Caenorhabditis elegans Fibrinogen C-terminal domain-containing protein (CELE_Y43C5A.2)

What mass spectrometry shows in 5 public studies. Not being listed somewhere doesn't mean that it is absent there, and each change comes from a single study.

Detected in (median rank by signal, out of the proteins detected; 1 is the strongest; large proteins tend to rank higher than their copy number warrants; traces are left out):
* young adult [rank 2400 of 4900 (1 study)]
* whole body [rank 2500 of 4900 (2 studies, 2400 to 2600)]

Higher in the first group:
* UV-B (60 mJ/cm2, 6 h) vs mock treatment, in whole L1 larvae of Caenorhabditis elegans (wild type N2): 1.7x (n=5)
* day 15 vs day 1 of adulthood, wild type, in whole adult C. elegans worms: 1.6x (n=4)

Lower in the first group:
* ncl-1 RNAi vs control RNAi at adult day 6, in whole adult Caenorhabditis elegans worms fed E. coli HT115: 1.6x (n=5)